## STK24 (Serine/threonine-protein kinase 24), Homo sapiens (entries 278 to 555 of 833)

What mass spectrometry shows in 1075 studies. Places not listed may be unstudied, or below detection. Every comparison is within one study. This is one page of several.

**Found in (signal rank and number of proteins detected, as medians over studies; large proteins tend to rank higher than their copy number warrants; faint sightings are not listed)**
* RKO cells; #1700 of 5600 (8 studies, middle half 1500 to 2000)
* BLM cells; #2000 of 7700 (1 study)
* umbilical vein endothelial cells; #1700 of 5400 (5 studies, 1200 to 1700)
* uterine fluid; #1100 of 2400 (1 study)
* DU145 cells; #1800 of 6200 (2 studies, 1500 to 2100)
* germinal vesicle oocytes; #1800 of 6000 (1 study)
* iPSC-derived cardiomyocytes; #1900 of 6400 (4 studies, 1200 to 3700)
* JJN-3 cells; #2100 of 8400 (1 study)
* pancreatic β-like cell spheroids; #1100 of 2400 (1 study)
* Caco-2 cells (Homo sapiens with Severe acute respiratory syndrome coronavirus 2); #1700 of 5100 (4 studies, 980 to 3200)
* MM6 cells; #1800 of 5900 (1 study)
* HFE cells; #970 of 1700 (1 study)
* granulosa cells; #1600 of 4600 (3 studies, 1500 to 2300)
* U251 cells; #1700 of 5400 (3 studies, 1400 to 3300)
* bone marrow plasma cells; #1700 of 4900 (2 studies, 730 to 2600)
* mature monocyte-derived dendritic cells (Homo sapiens with human herpesvirus 1); #1500 of 3800 (1 study)
* cancer cell lines; #2000 of 6900 (2 studies, 1600 to 2400)
* SK-MEL-2 cells; #1900 of 6600 (1 study)
* glioblastoma stem cells; #1400 of 3400 (1 study)
* brain microvascular endothelial cells; #1700 of 4900 (5 studies, 1200 to 2500)
* dental pulp stem cells; #1600 of 4400 (1 study)
* OKF6/TERT1 cells; #1500 of 4100 (1 study)
* BJ fibroblasts; #1200 of 2500 (1 study)
* A549 cells (Homo sapiens with Influenza B virus); #1700 of 5300 (1 study)
* OVCAR-3 cells; #2200 of 8700 (2 studies, 1300 to 3200)
* lentoid bodies; #2200 of 8700 (1 study)
* OMM2.5 cells; #1400 of 3400 (1 study)
* colon; #1600 of 4400 (5 studies, 1400 to 2600)
* foreskin fibroblasts; #1300 of 3000 (3 studies, 1100 to 1800)
* MD55A3 cells; #2100 of 7700 (1 study)
* stratum corneum; #1500 of 3500 (1 study)
* SK-N-SH cells (Homo sapiens with Severe acute respiratory syndrome coronavirus 2); #1700 of 4600 (1 study)
* CD4+ CAR-T cells; #1700 of 5100 (1 study)
* WPMY-1 cells; #1400 of 3100 (1 study)
* brown adipocytes; #1400 of 3100 (1 study)
* intestinal organoid monolayers (Homo sapiens with microbial community); #2000 of 6300 (1 study)
* pheochromocytoma cells; #1500 of 3600 (1 study)
* infrarenal aorta; #1200 of 2300 (1 study)
* myocardium; #1900 of 6000 (1 study)
* MDA-MB-231 cells; #1700 of 4700 (30 studies, middle half 1400 to 2200)
* ACHN cells; #1500 of 3400 (1 study)
* lung adenocarcinoma cells; #2100 of 7100 (2 studies, 2000 to 2200)
* PEO1 cells; #2000 of 6300 (1 study)
* 1321N1 cells; #2600 of 11000 (1 study)
* A549 cells (Homo sapiens with Severe acute respiratory syndrome coronavirus 2); #1600 of 4100 (4 studies, 1400 to 1800)
* left ventricle myocardium; #1300 of 2700 (1 study)
* kidney tubular epithelial cells; #2400 of 9200 (1 study)
* cerebral cortex; #1900 of 5600 (3 studies, 530 to 2000)
* Huh1 cells; #1900 of 5900 (2 studies, 1700 to 2100)
* NUGC cells; #1200 of 2200 (1 study)
* MM.1S cells; #1900 of 5400 (7 studies, 1200 to 2600)
* dermal lymphatic endothelial cells; #1700 of 4600 (1 study)
* ES-2 cells; #1800 of 4800 (1 study)
* peripheral blood mononuclear cells; #1900 of 5900 (5 studies, 690 to 2700)
* LN-229 cells; #1400 of 2900 (1 study)
* premotor cortex; #1500 of 3700 (1 study)
* HEL92.1.7 cells; #1900 of 5800 (1 study)
* Tig120 fibroblasts; #1500 of 3500 (1 study)
* CaOV3 cells; #1800 of 5000 (1 study)
* fibroblasts (Homo sapiens with Murine respirovirus); #2200 of 7300 (1 study)
* BT-20 cells; #2000 of 6000 (2 studies, 1300 to 2700)
* IMR-90 cells; #2200 of 7500 (1 study)
* adipose-derived stem cells; #1400 of 3100 (1 study)
* RPMI-8226 cells; #1800 of 4900 (3 studies, 830 to 2100)
* iPSC-derived neurons; #2100 of 6600 (5 studies, 1300 to 4000)
* colorectal cancer organoids; #1800 of 4600 (4 studies, 670 to 3100)
* CHME3 cells; #1600 of 3800 (1 study)
* liver sinusoidal endothelial cells; #2100 of 6800 (1 study)
* HBLAK cells; #1300 of 2400 (1 study)
* interventricular septum; #1900 of 5400 (1 study)
* H1944 cells; #1300 of 2700 (1 study)
* BxPC-3 cells; #1500 of 3300 (3 studies, 940 to 1500)
* iPSC-derived midbrain dopaminergic neurons; #2200 of 6800 (2 studies, 1100 to 3200)
* blood neutrophils; #1700 of 4000 (6 studies, 1300 to 2100)
* bone marrow mesenchymal stromal cells; #1800 of 4800 (2 studies, 1300 to 2400)
* C-28/I2 cells; #1600 of 3800 (1 study)
* LS174T cells; #1800 of 4700 (2 studies, 1700 to 1900)
* white matter; #2200 of 6900 (1 study)
* iPSC-derived endothelial cells; #2200 of 6700 (1 study)
* skin fibroblasts; #1700 of 4100 (9 studies, middle half 1500 to 2300)
* KG-1a cells; #2000 of 6000 (1 study)
* naive pluripotent stem cells; #1700 of 4300 (1 study)
* lymphoblastoid cells; #1600 of 3600 (2 studies, 1500 to 1700)
* 2-cell embryo; #2100 of 6100 (1 study)
* NCI-H1650 cells; #1500 of 3300 (1 study)
* exocrine pancreas parenchyma; #2000 of 5900 (1 study)
* SW1710 cells; #1300 of 2500 (1 study)
* proximal tubular epithelial cells; #2100 of 6400 (1 study)
* MIA PaCa-2 cells; #1900 of 5200 (11 studies, middle half 1300 to 2800)
* mature monocyte-derived dendritic cells (Homo sapiens with human herpesvirus 2); #1600 of 3800 (1 study)
* myoblasts; #1400 of 2700 (2 studies, 1100 to 1600)
* pancreatic stroma; #1900 of 5300 (1 study)
* head and neck squamous cell carcinoma tumor; #2600 of 9200 (1 study)
* SNU-C5 cells (Homo sapiens with Escherichia coli); #2600 of 9100 (1 study)
* Mono-Mac-6 cells; #2100 of 6000 (1 study)
* kidney cortex; #2100 of 6200 (1 study)
* Flp-In T-REx 293 cells; #2500 of 8300 (1 study)
* olfactory neuroepithelial cells; #1500 of 2900 (1 study)
* SeAx cells; #1600 of 3500 (1 study)
* myotubes; #1600 of 3500 (2 studies, 1200 to 2000)
* induced pluripotent stem cells; #2400 of 7700 (14 studies, middle half 1200 to 2700)
* epidermal keratinocytes; #1500 of 2900 (3 studies, 810 to 1900)
* amniotic fluid; #1100 of 1700 (2 studies, 1100 to 1200)
* adipocytes; #1500 of 3000 (1 study)
* lung tumor; #1900 of 4700 (5 studies, 910 to 2100)
* U2OS cells; #2200 of 6600 (11 studies, middle half 1600 to 2700)
* mural thrombus; #1100 of 1700 (1 study)
* cervical squamous cell carcinoma cells; #2200 of 6300 (1 study)
* SK-HEP-1 cells; #1600 of 3600 (1 study)
* aortic endothelial cells; #2100 of 6100 (2 studies, 1700 to 2600)
* right atrium; #2000 of 5200 (2 studies, 1900 to 2100)
* CD8+ T cell clones; #1500 of 2800 (1 study)
* hippocampal graft (Homo sapiens with Mus musculus); #2400 of 7600 (1 study)
* trophectoderm stem cells; #1500 of 3000 (1 study)
* BE(2)-C cells; #2000 of 5400 (2 studies, 1700 to 2300)
* Jurkat cells; #2200 of 6500 (15 studies, middle half 1400 to 3000)
* monocyte-derived dendritic cells; #1300 of 2100 (1 study)
* heart left ventricle; #2300 of 6800 (2 studies, 1700 to 2800)
* SK-MEL-28 cells; #2300 of 7000 (2 studies, 1800 to 2800)
* endometrium; #1700 of 4000 (1 study)
* bronchoalveolar lavage fluid; #1200 of 2000 (3 studies, 1000 to 1200)
* mesenchymal stem cells; #2200 of 6300 (3 studies, 1600 to 2400)
* stem cell-derived islets; #1900 of 4700 (1 study)
* medulloblastoma; #2400 of 7700 (2 studies, 2100 to 2700)
* aortic smooth muscle cells; #2000 of 5300 (1 study)
* WaGa cells (Homo sapiens with Merkel cell polyomavirus); #1800 of 4200 (1 study)
* HK-2 cells; #1900 of 4600 (2 studies, 1700 to 2100)
* fibroblasts; #2300 of 6800 (5 studies, 1800 to 2500)
* MCF-7 cells; #2000 of 5200 (22 studies, middle half 1300 to 2900)
* temporal cortex; #1900 of 4800 (2 studies, 1800 to 2100)
* KURAMOCHI cells; #2000 of 5100 (1 study)
* MAST109 cells; #2600 of 8700 (1 study)
* sperm; #2300 of 6800 (2 studies)
* mature monocyte-derived dendritic cells; #1700 of 3800 (1 study)
* spleen; #1600 of 3200 (1 study)
* UT-7 cells; #2200 of 5900 (1 study)
* tumor-associated macrophages; #1900 of 4700 (2 studies, 1200 to 2600)
* left ventricle; #2000 of 5000 (5 studies, 1800 to 2800)
* kidney tubulointerstitium; #2300 of 6800 (1 study)
* hepatic stellate cells; #2300 of 6400 (1 study)
* glomerulus; #1200 of 1900 (3 studies, 980 to 1200)
* placental villi (Homo sapiens with Zika virus); #1600 of 3200 (1 study)
* placental villi; #1600 of 3200 (1 study)
* SD-1 cells; #2200 of 5700 (1 study)
* pericytes (Homo sapiens with Severe acute respiratory syndrome coronavirus 2); #2300 of 6500 (1 study)
* valve interstitial cells; #2500 of 7600 (1 study)
* induced neurons; #2500 of 7600 (3 studies, 1800 to 3700)
* tumor interstitial fluid; #1400 of 2200 (1 study)
* breast tumor; #1900 of 4500 (4 studies, 1900 to 2600)
* MRC-5 cells (Homo sapiens with Simian adenovirus Y25 with Severe acute respiratory syndrome coronavirus 2); #2200 of 5900 (1 study)
* H460 cells; #2300 of 6500 (1 study)
* left atrium; #2100 of 5300 (1 study)
* pancreatic neuroendocrine neoplasm; #2400 of 7000 (1 study)
* macrophages; #1700 of 3600 (2 studies, 1300 to 2200)
* SNU-C5 cells; #2600 of 8000 (1 study)
* pericytes (Homo sapiens with Human immunodeficiency virus 1 with Severe acute respiratory syndrome coronavirus 2); #2300 of 6500 (1 study)
* neutrophils; #1700 of 3200 (3 studies, 1100 to 1800)
* fibroblastic foci; #1500 of 2700 (1 study)
* 293T cells; #2600 of 7600 (1 study)
* DLD-1 cells; #1800 of 3800 (7 studies, 1100 to 2900)
* HFF-1 cells (Homo sapiens with Monkeypox virus); #1600 of 3000 (1 study)
* HEL cells; #2200 of 5500 (1 study)
* honeycomb cyst airway; #1700 of 3500 (1 study)
* liver spheroids; #2300 of 5900 (1 study)
* Huh7 cells (Homo sapiens with Severe acute respiratory syndrome coronavirus 2); #2300 of 5900 (2 studies, 1800 to 2700)
* Ewing sarcoma xenograft tumors (Homo sapiens with Mus musculus); #2200 of 5600 (1 study)
* HFFF-TERT fibroblasts (Homo sapiens with Human betaherpesvirus 5); #2500 of 7000 (2 studies, 2100 to 2800)
* LP-1 cells; #2700 of 8100 (1 study)
* limbal epithelial stem cells; #1900 of 4100 (1 study)
* neural stem cells; #2700 of 8400 (2 studies, 2200 to 3300)
* 293T cells (Homo sapiens with Severe acute respiratory syndrome coronavirus 2); #2600 of 7600 (1 study)
* NB1 cells; #2700 of 8300 (2 studies, 1400 to 4100)
* sputum; #1400 of 2000 (1 study)
* kidney; #1900 of 3900 (5 studies, 1400 to 2200)
* NALM-6 cells; #2700 of 8100 (1 study)
* Huh7 cells; #2600 of 7300 (10 studies, middle half 1900 to 3100)
* giant cell tumor of bone cells; #2600 of 7000 (1 study)
* SUM159PT cells; #2400 of 6000 (4 studies, 1600 to 3400)
* regulatory T cells; #1700 of 3100 (1 study)
* OPM-2 cells; #2800 of 8100 (1 study)
* MO3.13 cells; #1400 of 2000 (1 study)
* SGBS preadipocytes; #1600 of 2600 (1 study)
* HepaRG cells; #1500 of 2400 (1 study)
* medulloblastoma tumor; #2800 of 8300 (1 study)
* AMO-1 cells; #2200 of 5300 (1 study)
* AC16 cells; #2500 of 6500 (2 studies, 2400 to 2500)
* urinary bladder; #2100 of 4600 (1 study)
* pancreatic islets; #2100 of 4700 (3 studies, 1500 to 2500)
* Patu-T cells; #1600 of 2800 (1 study)
* ACH-3P cells; #1600 of 2600 (1 study)
* anus; #1600 of 2600 (1 study)
* carotid artery; #1400 of 2200 (1 study)
* RS4;11 cells; #2400 of 5800 (1 study)
* embryonic stem cells; #2600 of 7200 (5 studies, 1900 to 4600)
* K562 cells; #2400 of 6200 (19 studies, middle half 2000 to 2700)
* pancreatic cancer cell lines; #1800 of 3500 (1 study)
* olfactory bulb; #1600 of 2700 (1 study)
* OCI cells; #1700 of 2900 (1 study)
* BT40 cells; #2100 of 4600 (1 study)
* mobilized peripheral blood CD34+ cells; #2900 of 8300 (1 study)
* LNCaP cells; #2500 of 6600 (3 studies, 2200 to 3200)
* LOUCY cells; #1900 of 3600 (1 study)
* skeletal muscle myotubes; #1800 of 3400 (2 studies, 1600 to 2000)
* lung microvascular endothelial cells; #2100 of 4600 (1 study)
* OCI-AML2 cells; #2300 of 5200 (2 studies, 2100 to 2500)
* myoblasts (Homo sapiens with Zika virus); #1800 of 3300 (1 study)
* right ventricle myocardium; #1600 of 2600 (1 study)
* NUGC-4 cells; #1500 of 2300 (1 study)
* melanoma; #2700 of 7300 (3 studies, 970 to 2700)
* blood; #1800 of 3400 (1 study)
* thrombus; #1500 of 2300 (1 study)
* cortical organoids; #2300 of 5400 (2 studies, 1800 to 2900)
* parietal cortex; #1900 of 3700 (1 study)
* thymus; #1800 of 3100 (1 study)
* intrahepatic cholangiocarcinoma cell lines; #1600 of 2700 (1 study)
* iPS cells; #2000 of 3800 (4 studies, 1100 to 2100)
* osteoblasts; #2700 of 7100 (1 study)
* A549-ACE2 cells (Homo sapiens with Severe acute respiratory syndrome coronavirus 2); #2400 of 5700 (3 studies, 2000 to 2700)
* HEK293T cells; #2600 of 6700 (24 studies, middle half 1600 to 3400)
* dorsolateral prefrontal cortex; #1700 of 2800 (1 study)
* exocrine pancreas; #2400 of 5800 (2 studies, 2300 to 2600)
* Calu-3 cells (Homo sapiens with Severe acute respiratory syndrome coronavirus 2); #2800 of 7400 (4 studies, 2400 to 3700)
* ML-2 cells; #2500 of 5800 (1 study)
* THP-1 cells (Homo sapiens with Mycobacterium marinum); #1800 of 3100 (1 study)
* Calu-3 cells; #2800 of 7400 (2 studies, 2700 to 2900)
* SKOV3-IP1 cells; #2600 of 6300 (1 study)
* HEK293 cells; #2600 of 6200 (36 studies, middle half 1600 to 3700)
* SW48 cells; #1900 of 3400 (1 study)
* femoral artery; #2000 of 3600 (1 study)
* imBMEP-A cells; #1900 of 3500 (1 study)
* cytotrophoblast progenitor cells; #1800 of 2900 (1 study)
* GAMG cells; #2700 of 7000 (2 studies, 2400 to 3000)
* A549-ACE2 cells; #2500 of 5700 (3 studies, 2300 to 2800)
* LM3 cells; #2400 of 5300 (1 study)
* H4 cells; #2300 of 5100 (1 study)
* PL-21 cells; #2500 of 5700 (1 study)
* adrenal gland; #2600 of 6300 (3 studies, 2300 to 3800)
* IGROV1 cells; #2400 of 5200 (1 study)
* kidney organoids; #2100 of 3800 (2 studies, 1700 to 2400)
* Burkitt lymphoma tumor; #2300 of 4900 (1 study)
* SK-N-SH cells (Homo sapiens with Japanese encephalitis virus); #1900 of 3200 (1 study)
* HAP1 cells; #2800 of 7000 (10 studies, middle half 2400 to 3400)
* placenta; #1700 of 2500 (1 study)
* intermediate monocytes; #2100 of 4100 (1 study)
* SQ20B cells; #1900 of 3200 (1 study)
* SK-BR-3 cells; #2500 of 5700 (2 studies, 1300 to 3700)
* kidney tubules; #2400 of 5000 (1 study)
* HPAF-II cells; #2100 of 3800 (2 studies, 1300 to 2800)
* HFF cells infected with parasites (Toxoplasma gondii with Homo sapiens); #2100 of 4000 (1 study)
* U1 cells (Homo sapiens with Human immunodeficiency virus 1); #2700 of 6400 (1 study)
* HSB-2 cells; #1900 of 3300 (1 study)
* pancreatic duct-like organoids; #2400 of 5200 (2 studies)
* colon submucosa/wall; #1900 of 3000 (1 study)
* AML cells; #2700 of 6300 (2 studies, 1500 to 3900)
* A549-ACE2 cells (Homo sapiens with Severe acute respiratory syndrome-related coronavirus); #2600 of 5700 (1 study)
* HEK293 Flp-In cells; #3100 of 8400 (1 study)
* Flp-In 293 cells; #3000 of 7700 (1 study)
* CuFi-5 cells; #2100 of 3700 (1 study)
* intestine; #1700 of 2600 (1 study)
* frontal cortex; #2600 of 5500 (2 studies, 1800 to 3300)
* brain; #2500 of 5100 (3 studies, 2300 to 2600)
* THP-1 cells; #2700 of 6100 (8 studies, middle half 2300 to 2900)
* hepatocyte spheroids; #1900 of 3100 (1 study)
* cerebral organoids; #2900 of 6800 (5 studies, 1300 to 4500)
* leukemic stem/progenitor cells; #3100 of 7800 (1 study)
* HMC3 cells; #3100 of 8100 (2 studies, 2000 to 4300)
* ovarian clear cell carcinoma cells; #2700 of 6100 (1 study)
* KBM-7 cells; #3000 of 7500 (1 study)
* HepG2 cells; #2900 of 6700 (17 studies, middle half 2000 to 3400)
* ovarian carcinoma; #2300 of 4400 (1 study)
* conventional CD4+ T cells; #1900 of 3000 (1 study)
* DKFZ-BT40 cells; #2600 of 5600 (1 study)
* glioblastoma tumor; #2000 of 3100 (1 study)
* U937 cells; #2600 of 5400 (6 studies, 1300 to 3400)
* thyroid gland; #2300 of 4100 (2 studies, 2200 to 2300)
* 451Lu cells; #2200 of 4000 (1 study)
* hippocampus; #2300 of 4200 (3 studies, 2100 to 2900)
* pericytes; #2900 of 6500 (1 study)